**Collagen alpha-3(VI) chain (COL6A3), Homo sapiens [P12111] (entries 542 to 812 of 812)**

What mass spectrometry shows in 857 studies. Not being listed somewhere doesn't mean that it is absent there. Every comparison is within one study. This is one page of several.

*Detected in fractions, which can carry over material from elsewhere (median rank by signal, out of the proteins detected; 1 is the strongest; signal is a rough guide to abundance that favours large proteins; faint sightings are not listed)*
glioblastoma cells, mitochondria-associated membranes: rank 230 of 7500 (1 study)
3D bone model, culture medium: rank 140 of 2300 (1 study)
brain, extracellular matrix: rank 100 of 1200 (1 study)
mesenchymal stromal cells, culture medium: rank 36 of 150 (1 study)
fibroblasts, cytosol: rank 240 of 6100 (1 study)
IMR-90 cells, insoluble fraction: rank 260 of 7300 (1 study)
blood vessel organoids, secretome: rank 74 of 510 (1 study)
fibroblasts, cytosol (Homo sapiens with Murine respirovirus): rank 260 of 5900 (1 study)
cerebral cortex, insoluble fraction: rank 120 of 1200 (1 study)
foreskin fibroblasts, cytoplasm: rank 270 of 5900 (1 study)
blood serum, depleted of abundant proteins: rank 110 of 960 (6 studies, 57 to 310)
blood plasma, perchloric acid-soluble fraction: rank 92 of 660 (1 study)
PANC-1 cells, extracellular vesicles: rank 180 of 2500 (1 study)
liver, RIPA-insoluble fraction: rank 150 of 1600 (1 study)
AC16 cells, extracellular vesicles: rank 180 of 2000 (1 study)
hBMSC-TERT cells, culture medium: rank 53 of 180 (1 study)
MDA-MB-231 cells, extracellular vesicles: rank 180 of 2000 (2 studies, 180 to 190)
cerebrospinal fluid, depleted of abundant proteins: rank 160 of 1400 (2 studies, 140 to 180)
IMR-90 cells, soluble fraction: rank 350 of 7100 (1 study)
amniotic epithelial cells, culture medium: rank 120 of 890 (1 study)
atherosclerotic plaque, culture medium: rank 91 of 470 (1 study)
blood, depleted of abundant proteins: rank 120 of 710 (1 study)
endometrial tumor, extracellular vesicles: rank 150 of 900 (1 study)
H2228 cells, culture medium: rank 180 of 1300 (1 study)
glomerulus, cellular fraction: rank 240 of 2300 (1 study)
placenta, culture medium: rank 96 of 360 (1 study)
MDA-MB-231 cells, mitochondria: rank 230 of 2100 (1 study)
synovial fluid, depleted of abundant proteins: rank 96 of 350 (1 study)
brain microvascular endothelial cells, extracellular vesicles: rank 200 of 1500 (1 study)
glioma cells, extracellular vesicles: rank 170 of 980 (1 study)
fibroblasts, mitochondria-enriched membranes: rank 300 of 3100 (1 study)
ascites, depleted of abundant proteins: rank 120 of 420 (1 study)
ascites, extracellular vesicles: rank 240 of 1600 (2 studies, 120 to 340)
cerebral organoids, extracellular vesicles: rank 210 of 1300 (1 study)
T47D cells, mitochondria: rank 270 of 2100 (1 study)
pancreatic stellate cells, cell surface: rank 250 of 1800 (1 study)
K562 cells, SMA-resistant membranes: rank 160 of 710 (1 study)
brain, sarkosyl-insoluble fraction: rank 300 of 2500 (1 study)
blood plasma, depleted of abundant proteins: rank 210 of 1200 (10 studies, middle half 140 to 300)
colorectal cancer cell lines, culture medium: rank 400 of 4100 (1 study)
kidney tubulointerstitium, cellular fraction: rank 280 of 2000 (1 study)
NCI-H358 tumoroids, extracellular matrix extract: rank 320 of 2500 (1 study)
MOLM-14 cells, extracellular vesicles: rank 360 of 2800 (1 study)
BJ fibroblasts, protein aggregates: rank 270 of 1500 (1 study)
saliva, extracellular vesicles: rank 250 of 1100 (1 study)
cerebrospinal fluid, bead-enriched fraction: rank 230 of 880 (1 study)
urine, extracellular vesicles: rank 380 of 2200 (2 studies, 320 to 430)
amniotic fluid, extracellular vesicles: rank 510 of 4100 (2 studies, 440 to 590)
skeletal muscle, mitochondria-enriched fraction: rank 270 of 1100 (1 study)
AsPC-1 cells, culture medium: rank 310 of 1300 (1 study)
MRC-5 cells, membranes: rank 360 of 1800 (2 studies, 150 to 580)
MCF-7 cells, extracellular vesicles: rank 370 of 1500 (2 studies, 220 to 510)
angular gyrus, Sarkosyl-soluble fraction: rank 640 of 4000 (1 study)
HL-60 cells, SMA-resistant membranes: rank 380 of 1400 (1 study)
A549 cells, late endosomes (Homo sapiens with Influenza A virus): rank 890 of 7200 (1 study)
lung cancer cell lines, culture medium: rank 710 of 4100 (1 study)
pancreatic cancer cell lines, culture medium: rank 760 of 4100 (1 study)
glioblastoma cells, culture medium: rank 580 of 2400 (1 study)
liver, RIPA-soluble fraction: rank 580 of 2200 (1 study)
kidney organoids, cellular fraction: rank 860 of 4100 (1 study)
LAPC-4 cells, extracellular vesicles: rank 1200 of 5600 (1 study)
HEK293T cells, extracellular vesicles: rank 1200 of 4200 (1 study)

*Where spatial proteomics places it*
endoplasmic reticulum (UniProt gives secreted and extracellular space): MRC-5 cells, HFFF2 cells, fibroblasts

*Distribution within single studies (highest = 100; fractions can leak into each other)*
central nervous system cancer cell lines 100, pleura cancer cell lines 59, upper aerodigestive tract cancer cell lines 17, skin cancer cell lines 17, down to prostate cancer cell lines 12
HCC1187 cells 100, BT-549 cells 12, HCC1937 cells 12, HCC1569 cells 11, down to LCC2 cells 8
HCC38 cells 100, MDA-MB-157 cells 41, HCC1143 cells 22, HCC1419 cells 19, down to MCF7 cells 16
foreskin fibroblasts 100, embryoid bodies 7, induced pluripotent stem cells 6
foreskin fibroblasts 100, embryoid bodies 15, embryonic stem cells 14
foreskin fibroblasts 100, embryoid bodies 18, embryonic stem cells 14
380 cells 100, MOLT-13 cells 78, DND-41 cells 58, TMD5 cells 47, down to HAL-01 cells 34
foreskin fibroblasts 100, 2102Ep cells 16
fibroblastic foci 100, mature scar 63, lung alveoli 29
spinal cord 100, cerebellar cortex 25, cerebellar white matter 6, cerebral cortex 1, down to striatum 1
HFE cells 100, NUGC cells 24, MKN cells 11
fractions of trophectoderm stem cells: extracellular vesicles 100, nanovesicles 12, whole 9
skull 100, vertebra 80, pelvis 48
white adipose tissue 100, stromal vascular fraction 62, adipocytes 12
SNU-387 cells 100, SNU-182 cells 3, HLF cells 2, Hep3B cells 2, down to PH5CH hepatocytes 1
LPS141 cells 100
cancer-associated fibroblasts culture medium 100, colorectal cancer cell lines culture medium 30, lung cancer cell lines culture medium 27, pancreatic cancer cell lines culture medium 26
GAMG cells 100, RKO cells 1, LNCaP cells 1, Jurkat cells 1, down to A549 cells 1
SNU-387 cells 100, SNU-182 cells 3, HLF cells 2, Hep3B cells 2, down to PH5CM-LTb1 cells 1
GIN8 cells 100, GIN28 cells 84, astrocytes 5, GIN31 cells 2
GIN8 cells membranes 100, GIN28 cells membranes 89, astrocytes membranes 4, GIN31 cells membranes 3
gastric tumor stroma 100, gastric tumor tissue immune cells 26, gastric tumor tissue 3
fractions of aorta: whole extract 100, anion exchange late peak 24, anion exchange early peak 16
fractions of MDA-MB-231 cells: small extracellular vesicles 100, large extracellular vesicles 32, motile vesicles 9, blebbisomes 5

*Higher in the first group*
human ASC/TERT1 adipose-derived mesenchymal stem cells carrying an empty vector; osteogenic induction for 14 days vs growth medium (day 0), mock control cells: 3.4x (n=3)
human ASC/TERT1 adipose-derived mesenchymal stem cells carrying a control shRNA vector; osteogenic induction for 14 days vs growth medium (day 0), control shRNA cells: 2x (n=3)
circulating extracellular vesicles from blood plasma of preterm neonates vs circulating extracellular vesicles from blood plasma of term neonates; preterm vs term birth, on day 1 of life: 2.2x (n=5)
serum from human adults depleted of abundant proteins; 4 months after COVID-19 vs acute phase: 1.8x (n=16)
human bone marrow-derived mesenchymal stromal cells expanded in culture; adipogenic differentiation (14 days) vs undifferentiated: 5.1x (n=5)
extracellular vesicles from conditioned medium of human bone marrow mesenchymal stromal cells vs extracellular vesicles prepared from unconditioned platelet lysate-supplemented culture medium; active MSC-EV preparations vs platelet lysate EV control: 8x (n=3)
chondrocytes freshly isolated from knee cartilage of people with osteoarthritis; high-grade (degraded) vs low-grade (intact) cartilage from the same patients: 1.5x (n=68)
conditioned basal media from primary human coronary artery smooth muscle cells; L37AY40A mutant anastellin (30 µM, 24 h) vs untreated: 3.5x (n=3)
cultured human cells (FamC set); Torin plus CK2 inhibitor vs Torin alone: 1.5x (n=4)
cultured human cells (FamB set); Torin vs DMSO: 2.1x (n=4)
esophageal biopsies from humans; Barrett's esophagus vs normal esophagus: 6x (n=5)
human EW-7 Ewing sarcoma cells with doxycycline-inducible EWSR1-FLI1 shRNA; doxycycline-induced EWSR1-FLI1 knockdown vs untreated: 2.3x (n=3)
frontal cortex tissue homogenates from human donors; cerebral amyloid angiopathy vs non-demented controls (Braak 0-3): 1.7x (n=5)
conditioned medium of patient-derived human glioblastoma cell lines MGG4, MGG6 and MGG8; differentiated glioma cells vs glioma stem-like cells: quantified only in differentiated cells (n=3)
human HCCLM3 hepatocellular carcinoma cells; TGFB1 (10 ng/mL, 48 h) vs untreated: 3.5x (n=3)
human embryonic stem cell-derived skeletal muscle myotubes (GENEA016 line) differentiated in culture; testosterone, follistatin and myokine cocktail combined vs untreated: 2.5x (n=3)
human embryonic stem cell-derived skeletal muscle myotubes (GENEA016 line) differentiated in culture; follistatin vs untreated: 1.5x (n=3)
human HT-1080 fibrosarcoma cells; miR-940 overexpression vs control pre-miR transfection: 1.7x (n=4)
human HT-1080 fibrosarcoma cells; RSL3 vs vehicle (DMSO): 1.7x (n=3)
human HT-1080 cells; NCGC-6782 (1 µM, 24 h) vs DMSO: 1.7x (n=4)
NP-40-insoluble fraction of human IMR90 lung fibroblasts; replicative senescent vs proliferative: 1.6x (n=4)
NP-40-insoluble fraction of human IMR90 lung fibroblasts; replicative senescent vs proliferative, both ATP-supplemented: 1.7x (n=4)
human hiPSC-derived Ngn2-induced neurons vs human hiPSCs; Ngn2-induced neurons (18 days) vs hiPSCs: 20x (n=2)
H9 human embryonic stem cells differentiating into induced neurons by NGN2 induction; day 1 vs day 0 of neuronal differentiation: 3.7x (n=2)
H9 human embryonic stem cells differentiating into induced neurons by NGN2 induction; day 8 vs day 0 of neuronal differentiation: 4.2x (n=2)
H9 human embryonic stem cells differentiating into induced neurons by NGN2 induction; day 10 vs day 0 of neuronal differentiation: 2.8x (n=2)
H9 human embryonic stem cells differentiating into induced neurons by NGN2 induction; day 12 vs day 0 of neuronal differentiation: 1.7x (n=2)
human iPSC-derived cardiomyocytes; day 60 vs day 5 of maturation, cTnC D65A mutant: quantified only in D65A day 60 flat (n=3)
human induced pluripotent stem cells differentiated into keratinocytes in culture; passage 0 vs day 17 of differentiation: 3x (n=5)
human K562 leukemia cells; CDS2 knockout vs control sgRNA: 2x (n=4)
formalin-fixed paraffin-embedded kidney transplant biopsies from patients; T-cell-mediated rejection vs stable graft function control: 5.7x (n=5, technical repeats)
formalin-fixed paraffin-embedded kidney transplant biopsies from patients; polyomavirus BK nephropathy vs stable graft function control: 4.2x (n=5, technical repeats)
formalin-fixed paraffin-embedded kidney explant tissue from humans; diabetic kidney disease vs non-diseased kidney: 2x (n=5)
kidney organoids differentiated from human induced pluripotent stem cells; day 34 vs day 22 of differentiation: 6.6x (n=3)
culture medium of human kidney PDGFRβ+ mesenchymal cells; TGF-β1 (72 h) vs untreated: 2.7x (n=3)
RIPA-soluble protein fraction of human liver tissue; severe alcohol-related hepatitis vs healthy liver: 4.4x (n=11)
RIPA-soluble protein fraction of human liver tissue; alcohol-related cirrhosis vs healthy liver: 2.4x (n=11)
RIPA-insoluble protein fraction of human liver tissue; severe alcohol-related hepatitis vs healthy liver: 2.1x (n=11)
membrane proteins from human lung adenocarcinoma cell lines; CL1-5 cell line vs CL1-0 cell line: quantified only in CL1-5 (n=3)
airway cells laser-microdissected from human lung tissue sections; fibrotic uninvolved airways vs non-fibrotic control airways: 4x (n=6)
human LX2 hepatic stellate cells; TGFb vs serum-free medium alone: 1.6x (n=3)
human LX-2 hepatic stellate cell line lysates; TGF-β1 vs untreated: 4.3x (n=6)
conditioned medium of human LX-2 hepatic stellate cell line; TGF-β1 vs untreated: 1.9x (n=4)
human MCF10A cells; TGF-β1 (10 days) vs untreated: 1.6x (n=2)
human MDA-MB-231 triple-negative breast cancer cells; cisplatin-resistant vs cisplatin-sensitive: 2.7x (n=3)
human MDA-MB-231 triple-negative breast cancer cells; cisplatin-resistant vs cisplatin-sensitive: 1.7x (n=3)
conditioned medium of human MIA PaCa-2 cells; MMP15 siRNA vs control siRNA: 2x (n=3)
primary human myotubes differentiated in culture from skeletal muscle myoblasts in serum-free medium; day 10 vs day 1 of differentiation, without IGF1: 2.4x (n=4)
primary human myotubes differentiated in culture from skeletal muscle myoblasts in serum-free medium; day 10 vs day 1 of differentiation, with IGF1: 3.3x (n=4)
conditioned medium of immortalized Duchenne muscular dystrophy human myotubes; TGFb1 (20 ng/ml, 5 h) vs untreated, both with control siRNA: 5.5x (n=3)
formalin-fixed paraffin-embedded pancreas tissue from people; pancreatic ductal adenocarcinoma vs normal: 2.4x (n=9)
pancreatic cells differentiated in vitro from human embryonic stem cell line HUES8; day 59 duct-like organoids vs day 13 pancreatic progenitors: 2x (n=3)
human ReNcell neural stem cells differentiated into neurons; day 3 vs day 0 of neuronal induction, 3D culture: 1.7x (n=2)
human ReNcell neural stem cells differentiated into neurons; day 8 vs day 0 of neuronal induction, 3D culture: 2.5x (n=2)
human ReNcell neural stem cells differentiated into neurons; day 18 vs day 0 of neuronal induction, 3D culture: 2.1x (n=2)
3D aggregates of human embryonic stem cell-derived cardiomyocytes (H9 line), 60 days old; sham-irradiated cultures at 7 days vs 1 day: 3.5x (n=5)
human SW1222 colorectal cancer cells; hypoxia vs normoxia, both at pH 7.4: 2.3x (n=3)
human SW1222 colorectal cancer cells; hypoxia vs normoxia, both at pH 6.4: 2.6x (n=3)
human SW1222 colorectal cancer cells; acidic pH 6.4 vs pH 7.4, both in hypoxia: 1.7x (n=3)
laser-microdissected grey matter of temporal cortex from human post-mortem brain; semantic dementia vs non-demented controls: 1.8x (n=22)
human U2OS osteosarcoma cells; Nutlin-3a (24 h) vs DMSO, in parental cells: 2.5x (n=10)
human U2OS osteosarcoma cells; Nutlin-3a (24 h) vs DMSO, in RFX7 knock-out cells: 2.3x (n=10)
urine of adult people; CKD stage 5 vs healthy controls: 3.2x (n=6)
urine of adult people; CKD stage 5 vs CKD stage 1: 4.7x (n=9)
laser-microdissected formalin-fixed post-mortem human brain tissue; MS chronic inactive lesion vs control white matter: 37x (n=3)
laser-microdissected formalin-fixed post-mortem human brain tissue; MS chronic inactive lesion vs MS periplaque white matter: 3.1x (n=3)

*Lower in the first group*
adrenal gland tissue from children; adrenocortical tumour vs normal adrenal tissue: 4.9x (n=32)
aortic valve tissue from human patients; severe calcific aortic stenosis vs non-stenotic controls: 1.9x (n=9)
serum from infants in a mother-infant cohort; 12 months of age vs 3 months of age: 2.5x (n=22)
concentrated conditioned medium of human bone marrow-derived multipotent stromal cells cultured in serum-free medium; CHIR99021 plus IFN-gamma vs untreated: 1.8x (n=4)
surgically resected breast tissue from patients with triple-negative breast cancer; triple-negative breast tumor vs matched adjacent non-tumor tissue: 2.4x (n=9)
laser-capture microdissected lobular epithelium and peri-lobular stroma from breast tissue of premenopausal women; ulipristal acetate (12 weeks) vs before treatment: 1.9x (n=4)
human carotid artery tissue; complicated lesion vs atheromatous plaque: quantified only in atheroma (n=5)
cerebrospinal fluid from human donors; 0.1% blood spike-in vs no blood: 2.6x (n=4)
human CHLA-25 Ewing sarcoma cells with doxycycline-inducible EWSR1-ERG shRNA; doxycycline-induced EWSR1-ERG knockdown vs untreated: 2x (n=3)
formalin-fixed paraffin-embedded tissue from colorectal cancer patients; primary colorectal cancer tumour vs normal colon tissue: 2.3x (n=16)
colon tissue of patients with metastatic colorectal cancer; primary colorectal carcinoma vs normal adjacent mucosa: 3.8x (n=4)
colon tissue from colorectal cancer patients; colorectal cancer tumor vs adjacent normal tissue: 2.7x (n=45)
colorectal adenocarcinoma tissue of colorectal cancer patients vs colonic mucosa of colorectal cancer patients; colorectal adenocarcinoma vs matched benign colonic mucosa: 1.7x (n=15)
cultured human cells (FamB set); Torin plus ATR inhibitor vs Torin alone: 1.5x (n=4)
human dermal fibroblasts; DTT vs untreated: 2.1x (n=3)
human dermal fibroblasts; DTT vs no DTT, both with PDGF: 2.3x (n=3)
secreted proteins in serum-free culture supernatant of primary human dermal fibroblasts; P2 + P5 peptides vs untreated: 6.9x (n=3)
human neural stem cells differentiated in culture for 14 days vs human neural stem cells in culture; 14 days of differentiation (PBS) vs undifferentiated: 1.5x (n=3)
adipocytes differentiated in culture from stromal vascular fraction cells of human subcutaneous adipose tissue; rosiglitazone vs solvent control: 2x (n=7)
normal human epidermal keratinocytes cultured from neonatal foreskin; Q-VD-OPh vs DMSO vehicle: 4.5x (n=3)
microdissected parenchymal regions of pancreas from pancreatic ductal adenocarcinoma patients; neoplastic parenchyma vs histologically healthy acinar parenchyma: 3.1x (n=9)
cytoplasmic fraction of primary human foreskin fibroblasts; HSV-1 RF (3 h) vs mock: 1.6x (n=3)
3D spheroids of primary human hepatocytes; serum-free substitute vs fetal bovine serum at seeding, 2 weeks culture: 2.4x (n=4)
human HepG2 hepatoma cells; diclofenac vs DMSO vehicle: 4.8x (n=3)
human HFFF-TERT fibroblasts; vaccinia virus 18 h vs 18 h mock: 1.4x (n=3)
human HFFF-TERT telomerase-immortalised foreskin fibroblasts; MVA infection (4 h) vs mock-infected: 1.4x (n=2)
human HFFF-TERT telomerase-immortalised foreskin fibroblasts; MVA infection (8 h) vs mock-infected: 1.7x (n=2)
human HFFF-TERT telomerase-immortalised foreskin fibroblasts; MVA infection (12 h) vs mock-infected: 1.9x (n=2)
human HFFF-TERT telomerase-immortalised foreskin fibroblasts; MVA infection (18 h) vs mock-infected: 1.7x (n=2)
human HFFF-TERT telomerase-immortalised foreskin fibroblasts; MVA infection with cytosine arabinoside (18 h) vs mock-infected: 1.6x (n=2)
human HT-1080 cells; PSTK knockout vs wild type: 12x (n=5)
human HT-1080 cells; PSTK knockout vs wild type, both treated with BSO: 11x (n=5)
H9 human embryonic stem cells differentiating into induced neurons by NGN2 induction; day 4 vs day 0 of neuronal differentiation: 1.4x (n=2)
human induced pluripotent stem cells 201B7 vs human dermal fibroblasts HDF1388 in culture; iPSC 201B7 vs parental dermal fibroblasts: 83x (n=3)
immortalized human KM155C25 skeletal muscle satellite cells; differentiation day 1 (24 h) vs proliferating myoblasts (day -1): 2.2x (n=3)
fresh-frozen tumour tissue from patients with liver or bile duct cancers; hepatocellular carcinoma vs intrahepatic cholangiocarcinoma on normal liver: 2.8x (n=6)
surgically resected lung tissue from lung adenocarcinoma patients; lung adenocarcinoma vs matched adjacent normal lung: 2.8x (n=22)
lung tissue of non-small cell lung cancer patients; lung tumor vs normal tumor-adjacent tissue: 2.2x (n=25)
human LX2 hepatic stellate cells; 25% cell-free amniotic fluid vs serum-free medium alone: 1.8x (n=3)
human LX2 hepatic stellate cells; 25% cell-free amniotic fluid vs none, both with TGFb: 1.7x (n=3)
laser-microdissected cells from FFPE lymph node tissue of a patient with composite lymphoma; classical Hodgkin lymphoma cells vs small lymphocytic lymphoma cells: 2.7x (n=4, technical repeats)
serum-free culture medium of human MDA-MB-231 breast cancer cells; palbociclib (7 days) vs DMSO: 1.6x (n=3)
human MRC-5 lung fibroblast cells; baicalein vs control, both stimulated with TGF-β1: 2x (n=3)
human NCI-H1944 lung adenocarcinoma cells; IFN-γ (24 h) vs no IFN-γ, both with PTP4A1 siRNA: 1.3x (n=3)
human PANC-1 pancreatic cancer cells; RMC-7977 (168 h) vs DMSO: 2x (n=3)
in vitro differentiated human SGBS adipocytes; rosiglitazone vs DMSO (8 days): 1.6x (n=3)
in vitro differentiated human SGBS adipocytes; 10 µM TBBPS vs DMSO (8 days): 1.5x (n=4)
human SH-SY5Y neuroblastoma cells; differentiation for 10 days vs undifferentiated, wild type: quantified only in WT undifferentiated (n=3)
skin biopsies of human volunteers and psoriasis patients; psoriatic lesional skin vs healthy skin: 2.3x (n=5)
skin biopsies of human volunteers and psoriasis patients; lesional vs normally looking skin of psoriasis patients: 2.2x (n=5)
full-thickness skin biopsies from leg wounds of healthy older adults; 7 days after wounding vs 1 day after wounding: 1.3x (n=14)
sonicate fluid from arthroplasty components removed at revision surgery from people; periprosthetic joint infection vs non-infectious arthroplasty failure: 3.4x (n=24)
human SUM159 breast cancer cells; MZ1-resistant vs parental: 4.2x (n=4)
postoperative abdominal drain fluid from patients after pancreatic surgery; postoperative leakage vs no leakage, day 1 after surgery: 1.5x (n=14)
culture supernatant of human THP-1 cells; TNF plus cycloheximide (24 h) vs before treatment: 1.8x (n=4)
human U-2 OS osteosarcoma cells; 32 °C vs 37 °C in non-silencing control cells: quantified only in control 37 °C (n=4)
human UM-Chor1 chordoma cells expressing Cas9; TBXT-inhibiting DARPin D4 vs control DARPin E3_5, both with non-targeting sgRNA: 2.8x (n=3)
human UM-Chor1 chordoma cells expressing Cas9; TBXT-inhibiting DARPin D4 vs control DARPin E3_5, both with IGFBP3 knockout: 3.2x (n=3)
secreted proteins in culture medium of human WI-26 fibroblasts; GRASP55 knockout vs wild type: 1.9x (n=4)

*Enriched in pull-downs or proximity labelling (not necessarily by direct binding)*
neutravidin pull-downs of biotinylated proteins from human adipocytes differentiated in culture from adipose-derived progenitor cells; PLIN1-APEX2 labeling vs negative control without H2O2, both with forskolin: 8.3x (n=3)
human cerebrospinal fluid peptides in the flow-through of mixed-mode anion exchange glycopeptide enrichment; nanoparticle set A enrichment vs no nanoparticles: 12x (n=2)
engineered vascular tissues (fibrin-based 3D hydrogels) from primary human aortic smooth muscle cells, deglycosylated; guanidine-extracted ECM-enriched fraction vs tissue lysis buffer soluble fraction: 12x (n=7)
streptavidin pull-downs from human primary fibroblasts expressing PRSS35-BirA-HA; PRSS35-BirA-HA induced with doxycycline vs uninduced vehicle control: 41x (n=3)
anti-EZH1 pull-downs from human fibroblasts vs anti-IgG pull-downs from human fibroblasts; EZH1 pull-down vs IgG control, cycling cells: 2.1x (n=3)
anti-EZH1 pull-downs from human fibroblasts vs anti-IgG pull-downs from human fibroblasts; EZH1 pull-down vs IgG control, quiescent cells: 3.7x (n=3)
normal tumor-adjacent lung tissue of non-small cell lung cancer patients; probe-labelled vs no-probe control, in normal tumor-adjacent tissue: 2.4x (n=10)
primary high-grade serous ovarian cancer cells derived from patient ascites and cultured ex vivo; 3D spheres enriched for cancer stem cells vs adherent 2D culture: 1.8x (n=10)

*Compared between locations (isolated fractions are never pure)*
Homo sapiens; embryonal carcinoma cells vs foreskin fibroblasts: 5.7x lower (n=3)
Homo sapiens A549 cells; late vs early endosomes, infected without amphotericin B: 5.6x higher (n=3)
Homo sapiens extracellular vesicles; adipocyte-fraction EVs vs stromal vascular fraction EVs: 4.6x higher (n=11)
Homo sapiens; primary adipocytes vs stromal vascular fraction: 5.1x lower (n=7)
guanidine-HCl extracts of thoracic aortic aneurysm tissue from patients; anion exchange late peak vs protein extract: 4x lower (n=3)
guanidine-HCl extracts of thoracic aortic aneurysm tissue from patients; anion exchange early peak vs protein extract: 6.3x lower (n=3)
Homo sapiens ascites; EV-rich SEC fraction vs bulk protein SEC fraction: 15x higher (n=12)
extracellular vesicles isolated by density gradient from postmortem brain tissue of individuals with Alzheimer's disease; density fraction 4 (endo-lysosomal-enriched EVs) vs fraction 1 (plasma membrane-enriched EVs): 2.6x lower (n=8)
extracellular vesicles isolated by density gradient from postmortem brain tissue of individuals with Alzheimer's disease; density fraction 7 (mitochondria-enriched EVs) vs fraction 4 (endo-lysosomal-enriched EVs): 1.6x higher (n=8)
archival FFPE triple-negative breast cancer tissue, laser-microdissected cellular neighborhoods; immune-enriched vs tumor-enriched cellular neighborhood: 5x lower (n=4)
Homo sapiens culture medium; CAF secretome vs colorectal cancer cell secretome: 2.4x higher (n=9)
Homo sapiens; cancer-associated fibroblasts vs cancer cell lines: 59x higher (n=3)
Homo sapiens cardiac progenitor cells extracellular vesicles; P1 subpopulation vs unfractionated bulk sEVs: 3.4x lower (n=4)
Homo sapiens cardiac progenitor cells extracellular vesicles; P2 subpopulation vs unfractionated bulk sEVs: 1.8x higher (n=4)
small extracellular vesicles from human cardiac progenitor cell cultures, SEC-separated; P1 vs P2 subpopulation: 5.6x lower (n=4)
small extracellular vesicles from human cardiac progenitor cell cultures, SEC-separated; P3 vs P2 subpopulation: 1.8x lower (n=4)
cortical brain tissue of healthy adult humans; isolated cerebral vessels vs bulk cortical tissue: 14x higher (n=4)
Homo sapiens cerebrospinal fluid; extracellular vesicles vs input CSF: 18x higher (n=2, technical repeats)
Homo sapiens; cultured fibroblasts vs cultured keratinocytes: 4x higher (n=5)
Homo sapiens; embryonic stem cells vs foreskin fibroblasts: quantified only in Fibroblasts (n=3)
laser-capture microdissected formalin-fixed lung tissue from humans; epithelium overlying fibroblastic foci vs IPF alveoli: 3x lower (n=11)
laser-microdissected epithelial cells from human fallopian tube lesions and high-grade serous carcinoma; FOXJ1-positive vs FOXJ1-negative epithelium: 2.2x lower (n=25)
Homo sapiens; fibroblasts vs embryonic stem cells: 6x higher (n=3)
Homo sapiens; fibroblastic focus vs adjacent alveoli: 3.5x higher (n=6)
laser-capture microdissected formalin-fixed lung tissue from humans; fibroblastic foci vs IPF alveoli: 3.7x higher (n=12)
Homo sapiens; fibroblasts vs iPSCs: 17x higher (n=3)
Homo sapiens; foreskin fibroblasts vs H9 embryonic stem cells: 7x higher (n=3)
Homo sapiens; foreskin fibroblasts vs HS980 embryonic stem cells: 7.1x higher (n=3)
Homo sapiens foreskin fibroblasts; nuclear vs cytoplasmic fraction, mock-infected: 2.5x higher (n=3)
Homo sapiens; tumor cell regions vs cancer-associated fibroblast regions: 35x lower (n=3)
Homo sapiens; KURAMOCHI vs OVSAHO cells: 2x lower (n=6)
Homo sapiens; KURAMOCHI vs NIHOVCAR3 cells: 2.1x lower (n=6)
Homo sapiens; liver sinusoidal endothelial cells vs hepatocytes: 8.7x higher (n=3)
extracellular vesicles from human MDA-MB-231 breast cancer cells; MoVes vs small EVs: 11x lower (n=3)
serum-free conditioned medium of human MRC5 lung fibroblasts; extracellular vesicle fraction vs soluble factor fraction: 4.2x higher (n=5)
human neural stem cells; nucleus vs cytosol: 1.9x lower (n=4)
Homo sapiens; stroma vs tumor epithelium: 14x higher (n=15)
Homo sapiens prefrontal cortex; large EVs vs small EVs, both from non-demented controls: 190x lower (n=3, technical repeats)
Homo sapiens; skull vs pelvis: 2x higher (n=15)
Homo sapiens; tumor cell compartment vs stroma compartment, primary tumor: 34x lower (n=12)
formalin-fixed paraffin-embedded mid-gestation human fetal brain tissue (14-16 gestational weeks); spinal cord vs cerebral cortex: 17x higher (n=6)
Homo sapiens; subacromial bursa vs supraspinatus tendon: 2x lower (n=7)
Homo sapiens; synovial fluid vs blood plasma: 3.2x higher (n=9)
Homo sapiens trophectoderm stem cells; extracellular vesicles vs whole cell lysate: 11x higher (n=6)
Homo sapiens; visceral vs subcutaneous adipose tissue: 1.8x lower (n=32)
Homo sapiens; whole adipose tissue vs stromal vascular fraction: 1.6x higher (n=7)

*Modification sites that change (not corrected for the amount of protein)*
S1225 phosphorylation (P12111): human cardiac myocytes (HCM) in culture; 10% serum (10 min) vs untreated: 1.7x higher (n=4)
S2373 phosphorylation (P12111): human cardiac myocytes (HCM) in culture; 10% serum (10 min) vs untreated: 2.7x lower (n=4)
S2904 phosphorylation (P12111): human cardiac myocytes (HCM) in culture; 10% serum (10 min) vs untreated: 2.6x lower (n=4)
T2744 phosphorylation (P12111): human cardiac myocytes (HCM) in culture; 10% serum (10 min) vs untreated: 1.8x lower (n=4)
T2980 phosphorylation (P12111): human retinal pigment epithelial cells; USP7 inhibitor (2 h) vs untreated: 1.6x lower (n=3)